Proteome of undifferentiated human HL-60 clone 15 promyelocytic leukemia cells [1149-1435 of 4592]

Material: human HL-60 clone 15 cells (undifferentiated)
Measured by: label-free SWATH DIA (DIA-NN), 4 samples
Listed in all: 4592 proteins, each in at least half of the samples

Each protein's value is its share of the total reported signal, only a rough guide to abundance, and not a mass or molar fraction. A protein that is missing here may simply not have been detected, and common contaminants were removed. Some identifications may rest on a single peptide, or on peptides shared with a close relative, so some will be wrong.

| rank | gene name | protein name | abundance (%) | detected in |
| --- | --- | --- | --- | --- |
| 1149 | CPT1A | Carnitine O-palmitoyltransferase 1, liver isoform | 0.012 | 4/4 |
| 1150 | ARL1 | ADP-ribosylation factor-like protein 1 | 0.012 | 4/4 |
| 1151 | TOMM5 | Mitochondrial import receptor subunit TOM5 homolog | 0.012 | 4/4 |
| 1152 | ACO2 | Aconitate hydratase, mitochondrial | 0.012 | 4/4 |
| 1153 | RANBP2 | E3 SUMO-protein ligase RanBP2 | 0.012 | 4/4 |
| 1154 | GNAI3 | Guanine nucleotide-binding protein G(i) subunit alpha-3 | 0.012 | 4/4 |
| 1155 | WDR77 | Methylosome protein WDR77 | 0.012 | 4/4 |
| 1156 | EIF2S2 | Eukaryotic translation initiation factor 2 subunit 2 | 0.012 | 4/4 |
| 1157 | CAB39 | Calcium-binding protein 39 | 0.012 | 4/4 |
| 1158 | PSMG2 | Proteasome assembly chaperone 2 | 0.012 | 4/4 |
| 1159 | DNAJC9 | DnaJ homolog subfamily C member 9 | 0.012 | 4/4 |
| 1160 | MTCH2 | Mitochondrial carrier homolog 2 | 0.012 | 4/4 |
| 1161 | AP2B1/AP1B1 | AP-2 complex subunit beta | 0.012 | 4/4 |
| 1162 | PABPC4 | Polyadenylate-binding protein 4 | 0.012 | 4/4 |
| 1163 | ACOT7 | Cytosolic acyl coenzyme A thioester hydrolase | 0.012 | 4/4 |
| 1164 | TIMM50 | Mitochondrial import inner membrane translocase subunit TIM50 | 0.012 | 4/4 |
| 1165 | ACAD9 | Complex I assembly factor ACAD9, mitochondrial | 0.012 | 4/4 |
| 1166 | PSMD2 | 26S proteasome non-ATPase regulatory subunit 2 | 0.012 | 4/4 |
| 1167 | PALLD | Palladin | 0.012 | 4/4 |
| 1168 | FXR1/FMR1 | RNA-binding protein FXR1 | 0.012 | 4/4 |
| 1169 | ACSL3 | Fatty acid CoA ligase Acsl3 | 0.012 | 4/4 |
| 1170 | THOC3 | THO complex subunit 3 | 0.012 | 4/4 |
| 1171 | SYPL1 | Synaptophysin-like protein 1 | 0.012 | 4/4 |
| 1172 | NDUFA9 | NADH dehydrogenase [ubiquinone] 1 alpha subcomplex subunit 9, mitochondrial | 0.012 | 4/4 |
| 1173 | GSS | Glutathione synthetase | 0.012 | 4/4 |
| 1174 | ASAH1 | Acid ceramidase | 0.012 | 4/4 |
| 1175 | LGALS9 | Galectin-9 | 0.012 | 4/4 |
| 1176 | VBP1 | Prefoldin subunit 3 | 0.012 | 4/4 |
| 1177 | TM9SF3 | Transmembrane 9 superfamily member 3 | 0.012 | 4/4 |
| 1178 | PSMD1 | 26S proteasome non-ATPase regulatory subunit 1 | 0.012 | 4/4 |
| 1179 | TMOD3 | Tropomodulin-3 | 0.012 | 4/4 |
| 1180 | RFC4 | Replication factor C subunit 4 | 0.012 | 4/4 |
| 1181 | STRAP | Serine-threonine kinase receptor-associated protein | 0.012 | 4/4 |
| 1182 | PAFAH1B1 | Platelet-activating factor acetylhydrolase IB subunit beta | 0.012 | 4/4 |
| 1183 | ATP6V1E1 | V-type proton ATPase subunit E 1 | 0.012 | 4/4 |
| 1184 | STXBP2 | Syntaxin-binding protein 2 | 0.012 | 4/4 |
| 1185 | WBP2 | WW domain-binding protein 2 | 0.012 | 4/4 |
| 1186 | EDF1 | Endothelial differentiation-related factor 1 | 0.012 | 4/4 |
| 1187 | PRKAR1A | cAMP-dependent protein kinase type I-alpha regulatory subunit | 0.012 | 4/4 |
| 1188 | PLPBP | Pyridoxal phosphate homeostasis protein | 0.012 | 4/4 |
| 1189 | PHF5A | PHD finger-like domain-containing protein 5A | 0.012 | 4/4 |
| 1190 | ATP6V1B2 | V-type proton ATPase subunit B, brain isoform | 0.012 | 4/4 |
| 1191 | TBCE | Tubulin-specific chaperone E | 0.012 | 4/4 |
| 1192 | BLMH | Bleomycin hydrolase | 0.012 | 4/4 |
| 1193 | NCBP1 | Nuclear cap-binding protein subunit 1 | 0.012 | 4/4 |
| 1194 | SAFB | Scaffold attachment factor B1 | 0.012 | 4/4 |
| 1195 | AP2S1 | AP-2 complex subunit sigma | 0.012 | 4/4 |
| 1196 | ATXN10 | Ataxin-10 | 0.012 | 4/4 |
| 1197 | GPX1 | Glutathione peroxidase 1 | 0.012 | 4/4 |
| 1198 | PRSS57 | Serine protease 57 | 0.012 | 4/4 |
| 1199 | PES1 | Pescadillo homolog | 0.012 | 4/4 |
| 1200 | ARHGEF6 | Rho guanine nucleotide exchange factor 6 | 0.012 | 4/4 |
| 1201 | LAMTOR2 | Ragulator complex protein LAMTOR2 | 0.012 | 4/4 |
| 1202 | SUCLG1 | Succinate--CoA ligase [ADP/GDP-forming] subunit alpha, mitochondrial | 0.012 | 4/4 |
| 1203 | STX7 | Syntaxin-7 | 0.012 | 4/4 |
| 1204 | ABHD10 | Palmitoyl-protein thioesterase ABHD10, mitochondrial | 0.012 | 4/4 |
| 1205 | CDK1/CDK2/CDK9/… | Cyclin-dependent kinase 1 | 0.012 | 4/4 |
| 1206 | SLC29A1 | Equilibrative nucleoside transporter 1 | 0.012 | 4/4 |
| 1207 | DDX46 | Probable ATP-dependent RNA helicase DDX46 | 0.012 | 4/4 |
| 1208 | IGF2BP3/IGF2BP1 | Insulin-like growth factor 2 mRNA-binding protein 3 | 0.012 | 4/4 |
| 1209 | AHNAK | Neuroblast differentiation-associated protein AHNAK | 0.012 | 4/4 |
| 1210 | IPO7 | Importin-7 | 0.012 | 4/4 |
| 1211 | RBBP7 | Histone-binding protein RBBP7 | 0.012 | 4/4 |
| 1212 | IARS2 | Isoleucine--tRNA ligase, mitochondrial | 0.012 | 4/4 |
| 1213 | DIABLO | Diablo IAP-binding mitochondrial protein | 0.012 | 4/4 |
| 1214 | ACTR1B/ACTR1A | Beta-centractin | 0.012 | 4/4 |
| 1215 | ATAD3B | ATPase family AAA domain-containing protein 3B | 0.012 | 4/4 |
| 1216 | HAT1 | Histone acetyltransferase type B catalytic subunit | 0.012 | 4/4 |
| 1217 | RAB2A | Ras-related protein Rab-2A | 0.012 | 4/4 |
| 1218 | F11R | Junctional adhesion molecule A | 0.012 | 4/4 |
| 1219 | WIPF1 | WAS/WASL-interacting protein family member 1 | 0.012 | 4/4 |
| 1220 | NUDT5 | ADP-sugar pyrophosphatase | 0.012 | 4/4 |
| 1221 | DCK | Deoxycytidine kinase | 0.012 | 4/4 |
| 1222 | TMED10 | Transmembrane emp24 domain-containing protein 10 | 0.012 | 4/4 |
| 1223 | MTAP | S-methyl-5'-thioadenosine phosphorylase | 0.012 | 4/4 |
| 1224 | XPOT | Exportin-T | 0.012 | 4/4 |
| 1225 | NDUFV1 | NADH dehydrogenase [ubiquinone] flavoprotein 1, mitochondrial | 0.012 | 4/4 |
| 1226 | RPA1 | Replication protein A 70 kDa DNA-binding subunit | 0.011 | 4/4 |
| 1227 | DYNLL2 | Dynein light chain 2, cytoplasmic | 0.011 | 4/4 |
| 1228 | UQCRH | Cytochrome b-c1 complex subunit 6, mitochondrial | 0.011 | 4/4 |
| 1229 | CDC5L | Cell division cycle 5-like protein | 0.011 | 4/4 |
| 1230 | STK4/STK3 | Serine/threonine-protein kinase 4 | 0.011 | 4/4 |
| 1231 | GPD1L | Glycerol-3-phosphate dehydrogenase 1-like protein | 0.011 | 4/4 |
| 1232 | ZC3H15 | Zinc finger CCCH domain-containing protein 15 | 0.011 | 4/4 |
| 1233 | SSR3 | Translocon-associated protein subunit gamma | 0.011 | 4/4 |
| 1234 | AMPD2 | AMP deaminase 2 | 0.011 | 4/4 |
| 1235 | CTNNBL1 | Beta-catenin-like protein 1 | 0.011 | 4/4 |
| 1236 | DDX19A | ATP-dependent RNA helicase DDX19A | 0.011 | 4/4 |
| 1237 | PDCD6 | Programmed cell death protein 6 | 0.011 | 4/4 |
| 1238 | EIF1B/EIF1 | Eukaryotic translation initiation factor 1b | 0.011 | 4/4 |
| 1239 | GSPT2 | Eukaryotic peptide chain release factor GTP-binding subunit ERF3B | 0.011 | 4/4 |
| 1240 | CCDC124 | Coiled-coil domain-containing protein 124 | 0.011 | 4/4 |
| 1241 | IST1 | IST1 homolog | 0.011 | 4/4 |
| 1242 | ARHGAP1 | Rho GTPase-activating protein 1 | 0.011 | 4/4 |
| 1243 | MSH2 | DNA mismatch repair protein Msh2 | 0.011 | 4/4 |
| 1244 | SRRM2 | Serine/arginine repetitive matrix protein 2 | 0.011 | 4/4 |
| 1245 | PDIA5 | Protein disulfide-isomerase A5 | 0.011 | 4/4 |
| 1246 | ATP5MK | ATP synthase F(0) complex subunit k, mitochondrial | 0.011 | 4/4 |
| 1247 | PSME2 | Proteasome activator complex subunit 2 | 0.011 | 4/4 |
| 1248 | RALB | Ras-related protein Ral-B | 0.011 | 4/4 |
| 1249 | POLR2E | DNA-directed RNA polymerases I, II, and III subunit RPABC1 | 0.011 | 4/4 |
| 1250 | CIRBP | Cold-inducible RNA-binding protein | 0.011 | 4/4 |
| 1251 | HARS1/HARS2 | Histidine--tRNA ligase, cytoplasmic | 0.011 | 4/4 |
| 1252 | CARS2 | Probable cysteine--tRNA ligase, mitochondrial | 0.011 | 4/4 |
| 1253 | AGPAT2 | 1-acyl-sn-glycerol-3-phosphate acyltransferase beta | 0.011 | 4/4 |
| 1254 | GAR1 | H/ACA ribonucleoprotein complex subunit 1 | 0.011 | 4/4 |
| 1255 | CA2 | Carbonic anhydrase 2 | 0.011 | 4/4 |
| 1256 | SNRNP40 | U5 small nuclear ribonucleoprotein 40 kDa protein | 0.011 | 4/4 |
| 1257 | RPE | Ribulose-phosphate 3-epimerase | 0.011 | 4/4 |
| 1258 | PDXK | Pyridoxal kinase | 0.011 | 4/4 |
| 1259 | MIX23 | Protein MIX23 | 0.011 | 4/4 |
| 1260 | MYCBP | c-Myc-binding protein | 0.011 | 4/4 |
| 1261 | STOM | Stomatin | 0.011 | 4/4 |
| 1262 | APOBR | Apolipoprotein B receptor | 0.011 | 4/4 |
| 1263 | SEC63 | Translocation protein SEC63 homolog | 0.011 | 4/4 |
| 1264 | NHERF1 | Na(+)/H(+) exchange regulatory cofactor NHE-RF1 | 0.011 | 4/4 |
| 1265 | SART3 | Spliceosome associated factor 3, U4/U6 recycling protein | 0.011 | 4/4 |
| 1266 | PRMT5 | Protein arginine N-methyltransferase 5 | 0.011 | 4/4 |
| 1267 | ACSL4 | Long-chain-fatty-acid--CoA ligase 4 | 0.011 | 4/4 |
| 1268 | PLEC | Plectin | 0.011 | 4/4 |
| 1269 | EIF3M | Eukaryotic translation initiation factor 3 subunit M | 0.011 | 4/4 |
| 1270 | MAGT1 | Dolichyl-diphosphooligosaccharide--protein glycosyltransferase subunit MAGT1 | 0.011 | 4/4 |
| 1271 | BID | BH3-interacting domain death agonist | 0.011 | 4/4 |
| 1272 | BCLAF1 | Bcl-2-associated transcription factor 1 | 0.011 | 4/4 |
| 1273 | NDUFB8 | NADH dehydrogenase [ubiquinone] 1 beta subcomplex subunit 8, mitochondrial | 0.011 | 4/4 |
| 1274 | UFL1 | E3 UFM1-protein ligase 1 | 0.011 | 4/4 |
| 1275 | CSDE1 | Cold shock domain-containing protein E1 | 0.011 | 4/4 |
| 1276 | GALNT2 | Polypeptide N-acetylgalactosaminyltransferase 2 | 0.011 | 4/4 |
| 1277 | FARSA | Phenylalanine--tRNA ligase alpha subunit | 0.011 | 4/4 |
| 1278 | PLP2 | Proteolipid protein 2 | 0.011 | 4/4 |
| 1279 | NDUFS2 | NADH dehydrogenase [ubiquinone] iron-sulfur protein 2, mitochondrial | 0.011 | 4/4 |
| 1280 | SEC13 | Protein SEC13 homolog | 0.011 | 4/4 |
| 1281 | USP7 | Ubiquitin carboxyl-terminal hydrolase 7 | 0.011 | 4/4 |
| 1282 | PRPF6 | Pre-mRNA-processing factor 6 | 0.011 | 4/4 |
| 1283 | ADAR | Double-stranded RNA-specific adenosine deaminase | 0.011 | 4/4 |
| 1284 | NAA15 | N-alpha-acetyltransferase 15, NatA auxiliary subunit | 0.011 | 4/4 |
| 1285 | EIF3H | Eukaryotic translation initiation factor 3 subunit H | 0.011 | 4/4 |
| 1286 | NPEPPS | Puromycin-sensitive aminopeptidase | 0.011 | 4/4 |
| 1287 | HNRNPA0 | Heterogeneous nuclear ribonucleoprotein A0 | 0.011 | 4/4 |
| 1288 | RAB29/RAB32 | Ras-related protein Rab-7L1 | 0.011 | 4/4 |
| 1289 | POMP | Proteasome maturation protein | 0.011 | 4/4 |
| 1290 | SUMO1 | Small ubiquitin-related modifier 1 | 0.011 | 4/4 |
| 1291 | RNASEH2C | Ribonuclease H2 subunit C | 0.011 | 4/4 |
| 1292 | NOC2L | Nucleolar complex protein 2 homolog | 0.011 | 4/4 |
| 1293 | NDUFV2 | NADH dehydrogenase [ubiquinone] flavoprotein 2, mitochondrial | 0.011 | 4/4 |
| 1294 | GRHPR | Glyoxylate reductase/hydroxypyruvate reductase | 0.011 | 4/4 |
| 1295 | DPP3 | Dipeptidyl peptidase 3 | 0.011 | 4/4 |
| 1296 | CTSA | Lysosomal protective protein | 0.011 | 4/4 |
| 1297 | GPS1 | COP9 signalosome complex subunit 1 | 0.011 | 4/4 |
| 1298 | ARGLU1 | Arginine and glutamate-rich protein 1 | 0.011 | 4/4 |
| 1299 | NXT2 | NTF2-related export protein 2 | 0.011 | 4/4 |
| 1300 | PSMD14 | 26S proteasome non-ATPase regulatory subunit 14 | 0.011 | 4/4 |
| 1301 | MSH6 | DNA mismatch repair protein Msh6 | 0.011 | 4/4 |
| 1302 | PPIL1 | Peptidyl-prolyl cis-trans isomerase-like 1 | 0.011 | 4/4 |
| 1303 | MCU | Calcium uniporter protein, mitochondrial | 0.011 | 4/4 |
| 1304 | RAB1B | Ras-related protein Rab-1B | 0.011 | 4/4 |
| 1305 | SH3KBP1 | SH3 domain-containing kinase-binding protein 1 | 0.01 | 4/4 |
| 1306 | PRKCH/PRKCE | Protein kinase C eta type | 0.01 | 3/4 |
| 1307 | CTSS | Cathepsin S | 0.01 | 4/4 |
| 1308 | GHITM | Growth hormone-inducible transmembrane protein | 0.01 | 4/4 |
| 1309 | GTF2F2 | General transcription factor IIF subunit 2 | 0.01 | 4/4 |
| 1310 | PM20D2 | Xaa-Arg dipeptidase | 0.01 | 4/4 |
| 1311 | LRRFIP1 | Leucine-rich repeat flightless-interacting protein 1 | 0.01 | 4/4 |
| 1312 | IMPA1 | Inositol monophosphatase 1 | 0.01 | 4/4 |
| 1313 | GMPPB | Mannose-1-phosphate guanylyltransferase catalytic subunit beta | 0.01 | 4/4 |
| 1314 | SCFD1 | Sec1 family domain-containing protein 1 | 0.01 | 4/4 |
| 1315 | NAA16/NAA15 | N-alpha-acetyltransferase 16, NatA auxiliary subunit | 0.01 | 4/4 |
| 1316 | PRPF38A | Pre-mRNA-splicing factor 38A | 0.01 | 4/4 |
| 1317 | POLR2L | DNA-directed RNA polymerases I, II, and III subunit RPABC5 | 0.01 | 4/4 |
| 1318 | SERPINB8 | Serpin B8 | 0.01 | 4/4 |
| 1319 | UBE2K | Ubiquitin-conjugating enzyme E2 K | 0.01 | 4/4 |
| 1320 | PAK1/PAK2 | Serine/threonine-protein kinase PAK 1 | 0.01 | 4/4 |
| 1321 | PNRC1 | Proline-rich nuclear receptor coactivator 1 | 0.01 | 4/4 |
| 1322 | C4BPA | C4b-binding protein alpha chain | 0.01 | 4/4 |
| 1323 | H4C7 | Histone H4-like protein type G | 0.01 | 4/4 |
| 1324 | HSPA1A/HSPA1B/HSPA1L | Heat shock 70 kDa protein 1A | 0.01 | 4/4 |
| 1325 | RANGAP1 | Ran GTPase-activating protein 1 | 0.01 | 4/4 |
| 1326 | CIAO2A | Cytosolic iron-sulfur assembly component 2A | 0.01 | 4/4 |
| 1327 | UPF1 | Regulator of nonsense transcripts 1 | 0.01 | 4/4 |
| 1328 | DPY30 | Protein dpy-30 homolog | 0.01 | 4/4 |
| 1329 | MTHFD2 | Bifunctional methylenetetrahydrofolate dehydrogenase/cyclohydrolase, mitochondrial | 0.01 | 4/4 |
| 1330 | CORO1C | Coronin-1C | 0.01 | 4/4 |
| 1331 | PTBP3 | Polypyrimidine tract-binding protein 3 | 0.01 | 4/4 |
| 1332 | NUP62 | Nuclear pore glycoprotein p62 | 0.01 | 4/4 |
| 1333 | GYS1 | Glycogen [starch] synthase, muscle | 0.01 | 4/4 |
| 1334 | PCYT2 | Ethanolamine-phosphate cytidylyltransferase | 0.01 | 4/4 |
| 1335 | CNPY3 | Protein canopy homolog 3 | 0.01 | 4/4 |
| 1336 | LETM1 | Mitochondrial proton/calcium exchanger protein | 0.01 | 4/4 |
| 1337 | PSPC1 | Paraspeckle component 1 | 0.01 | 4/4 |
| 1338 | ZMPSTE24 | CAAX prenyl protease 1 homolog | 0.01 | 4/4 |
| 1339 | RPS15 | Small ribosomal subunit protein uS19 | 0.01 | 4/4 |
| 1340 | AP2M1 | AP-2 complex subunit mu | 0.01 | 4/4 |
| 1341 | TMED4 | Transmembrane emp24 domain-containing protein 4 | 0.01 | 4/4 |
| 1342 | HDHD2 | Haloacid dehalogenase-like hydrolase domain-containing protein 2 | 0.01 | 4/4 |
| 1343 | MT-ND1 | NADH-ubiquinone oxidoreductase chain 1 | 0.01 | 4/4 |
| 1344 | ANXA3 | Annexin A3 | 0.01 | 4/4 |
| 1345 | TFG | Protein TFG | 0.01 | 4/4 |
| 1346 | ATP6V1G1 | V-type proton ATPase subunit G 1 | 0.01 | 4/4 |
| 1347 | USP39 | Ubiquitin carboxyl-terminal hydrolase 39 | 0.01 | 4/4 |
| 1348 | GCDH | Glutaryl-CoA dehydrogenase, mitochondrial | 0.01 | 4/4 |
| 1349 | CORO7 | Coronin-7 | 0.01 | 4/4 |
| 1350 | UMPS | Uridine 5'-monophosphate synthase | 0.01 | 4/4 |
| 1351 | PFDN5 | Prefoldin subunit 5 | 0.01 | 4/4 |
| 1352 | IRF2BP2/IRF2BP1/IRF2BPL | Interferon regulatory factor 2-binding protein 2 | 0.0099 | 4/4 |
| 1353 | OTUB1 | Ubiquitin thioesterase OTUB1 | 0.0099 | 4/4 |
| 1354 | CCDC47 | PAT complex subunit CCDC47 | 0.0099 | 4/4 |
| 1355 | GOT1 | Aspartate aminotransferase, cytoplasmic | 0.0099 | 4/4 |
| 1356 | PPP3CB/PPP3CA | Serine/threonine-protein phosphatase 2B catalytic subunit beta isoform | 0.0099 | 4/4 |
| 1357 | PRKACA/PRKACB | cAMP-dependent protein kinase catalytic subunit alpha | 0.0099 | 4/4 |
| 1358 | UQCRB | Cytochrome b-c1 complex subunit 7 | 0.0099 | 4/4 |
| 1359 | PFDN6 | Prefoldin subunit 6 | 0.0098 | 4/4 |
| 1360 | CHMP4A | Charged multivesicular body protein 4a | 0.0098 | 4/4 |
| 1361 | RAP2B/RAP2C | Ras-related protein Rap-2b | 0.0098 | 4/4 |
| 1362 | FKBP5 | Peptidyl-prolyl cis-trans isomerase FKBP5 | 0.0098 | 4/4 |
| 1363 | GCSH | Glycine cleavage system H protein, mitochondrial | 0.0098 | 4/4 |
| 1364 | TXNDC17 | Thioredoxin domain-containing protein 17 | 0.0098 | 4/4 |
| 1365 | CHMP1B | Charged multivesicular body protein 1b | 0.0098 | 4/4 |
| 1366 | SEC61G | Protein transport protein Sec61 subunit gamma | 0.0097 | 4/4 |
| 1367 | GNAS | Guanine nucleotide-binding protein G(s) subunit alpha isoforms short | 0.0097 | 4/4 |
| 1368 | NAA10 | N-alpha-acetyltransferase 10 | 0.0097 | 4/4 |
| 1369 | SON | Protein SON | 0.0097 | 4/4 |
| 1370 | DCTN2 | Dynactin subunit 2 | 0.0096 | 4/4 |
| 1371 | IGF2BP1 | Insulin-like growth factor 2 mRNA-binding protein 1 | 0.0096 | 4/4 |
| 1372 | PPAT | Amidophosphoribosyltransferase | 0.0096 | 4/4 |
| 1373 | ARPC5L | Actin-related protein 2/3 complex subunit 5-like protein | 0.0096 | 4/4 |
| 1374 | KIF5B | Kinesin-1 heavy chain | 0.0096 | 4/4 |
| 1375 | UBLCP1 | Ubiquitin-like domain-containing CTD phosphatase 1 | 0.0096 | 4/4 |
| 1376 | QKI | KH domain-containing RNA-binding protein QKI | 0.0096 | 4/4 |
| 1377 | AK4 | Adenylate kinase 4, mitochondrial | 0.0096 | 4/4 |
| 1378 | NSFL1C | NSFL1 cofactor p47 | 0.0096 | 4/4 |
| 1379 | PRPF40A | Pre-mRNA-processing factor 40 homolog A | 0.0096 | 4/4 |
| 1380 | PLEK | Pleckstrin | 0.0096 | 4/4 |
| 1381 | ATOX1 | Copper transport protein ATOX1 | 0.0095 | 4/4 |
| 1382 | EIF3G | Eukaryotic translation initiation factor 3 subunit G | 0.0095 | 4/4 |
| 1383 | UBL5 | Ubiquitin-like protein 5 | 0.0095 | 4/4 |
| 1384 | CBFB | Core-binding factor subunit beta | 0.0095 | 4/4 |
| 1385 | EDC4 | Enhancer of mRNA-decapping protein 4 | 0.0095 | 4/4 |
| 1386 | GUSB | Beta-glucuronidase | 0.0095 | 4/4 |
| 1387 | IGLL1 | Immunoglobulin lambda-like polypeptide 1 | 0.0095 | 4/4 |
| 1388 | ESYT2 | Extended synaptotagmin-2 | 0.0095 | 4/4 |
| 1389 | SYK | Tyrosine-protein kinase SYK | 0.0095 | 4/4 |
| 1390 | ALDH9A1 | 4-trimethylaminobutyraldehyde dehydrogenase | 0.0094 | 4/4 |
| 1391 | NDUFB3 | NADH dehydrogenase [ubiquinone] 1 beta subcomplex subunit 3 | 0.0094 | 4/4 |
| 1392 | ACSS2 | Acetyl-coenzyme A synthetase, cytoplasmic | 0.0094 | 4/4 |
| 1393 | TIMM8B | Mitochondrial import inner membrane translocase subunit Tim8 B | 0.0094 | 4/4 |
| 1394 | ARF5 | ADP-ribosylation factor 5 | 0.0094 | 4/4 |
| 1395 | TCERG1 | Transcription elongation regulator 1 | 0.0094 | 4/4 |
| 1396 | ZRANB2 | Zinc finger Ran-binding domain-containing protein 2 | 0.0094 | 4/4 |
| 1397 | MT-ND2 | NADH-ubiquinone oxidoreductase chain 2 | 0.0094 | 4/4 |
| 1398 | SMC3 | Structural maintenance of chromosomes protein 3 | 0.0094 | 4/4 |
| 1399 | DBNL | Drebrin-like protein | 0.0094 | 4/4 |
| 1400 | NUP107 | Nuclear pore complex protein Nup107 | 0.0094 | 4/4 |
| 1401 | RPRD1A | Regulation of nuclear pre-mRNA domain-containing protein 1A | 0.0094 | 4/4 |
| 1402 | RPA2 | Replication protein A 32 kDa subunit | 0.0094 | 4/4 |
| 1403 | DYNC1I2 | Cytoplasmic dynein 1 intermediate chain 2 | 0.0094 | 4/4 |
| 1404 | EIF4A2 | Eukaryotic initiation factor 4A-II | 0.0094 | 4/4 |
| 1405 | NYX | Nyctalopin | 0.0094 | 4/4 |
| 1406 | QDPR | Dihydropteridine reductase | 0.0093 | 4/4 |
| 1407 | MOB1B/MOB1A | MOB kinase activator 1B | 0.0093 | 4/4 |
| 1408 | ATP6V0D1 | V-type proton ATPase subunit d 1 | 0.0093 | 4/4 |
| 1409 | GALE | UDP-glucose 4-epimerase | 0.0093 | 4/4 |
| 1410 | ABCF2 | ATP-binding cassette sub-family F member 2 | 0.0093 | 4/4 |
| 1411 | SMAD2 | Mothers against decapentaplegic homolog 2 | 0.0093 | 4/4 |
| 1412 | GLMN | Glomulin | 0.0093 | 4/4 |
| 1413 | PMPCB | Mitochondrial-processing peptidase subunit beta | 0.0093 | 4/4 |
| 1414 | DARS2 | Aspartate--tRNA ligase, mitochondrial | 0.0093 | 4/4 |
| 1415 | RP2 | Protein XRP2 | 0.0093 | 4/4 |
| 1416 | AP2A1 | AP-2 complex subunit alpha-1 | 0.0093 | 4/4 |
| 1417 | RSL1D1 | Ribosomal L1 domain-containing protein 1 | 0.0093 | 4/4 |
| 1418 | SIGMAR1 | Sigma non-opioid intracellular receptor 1 | 0.0093 | 4/4 |
| 1419 | MYO1F | Unconventional myosin-If | 0.0092 | 4/4 |
| 1420 | HMOX2 | Heme oxygenase 2 | 0.0092 | 4/4 |
| 1421 | MBOAT7 | Membrane-bound acylglycerophosphatidylinositol O-acyltransferase MBOAT7 | 0.0092 | 4/4 |
| 1422 | APIP | Methylthioribulose-1-phosphate dehydratase | 0.0092 | 4/4 |
| 1423 | PRKCD | Protein kinase C delta type | 0.0092 | 4/4 |
| 1424 | CAPNS1 | Calpain small subunit 1 | 0.0092 | 4/4 |
| 1425 | THYN1 | Thymocyte nuclear protein 1 | 0.0092 | 4/4 |
| 1426 | RBM4 | RNA-binding protein 4 | 0.0092 | 4/4 |
| 1427 | PSMC4 | 26S proteasome regulatory subunit 6B | 0.0092 | 4/4 |
| 1428 | GCHFR | GTP cyclohydrolase 1 feedback regulatory protein | 0.0092 | 4/4 |
| 1429 | AK6 | Adenylate kinase isoenzyme 6 | 0.0092 | 4/4 |
| 1430 | THOP1 | Thimet oligopeptidase | 0.0091 | 4/4 |
| 1431 | ABRACL | Costars family protein ABRACL | 0.0091 | 4/4 |
| 1432 | NT5C2 | Cytosolic purine 5'-nucleotidase | 0.0091 | 4/4 |
| 1433 | PFKP | ATP-dependent 6-phosphofructokinase, platelet type | 0.0091 | 4/4 |
| 1434 | DNAJC7 | DnaJ homolog subfamily C member 7 | 0.0091 | 4/4 |
| 1435 | ABHD14B | Putative protein-lysine deacylase ABHD14B | 0.0091 | 4/4 |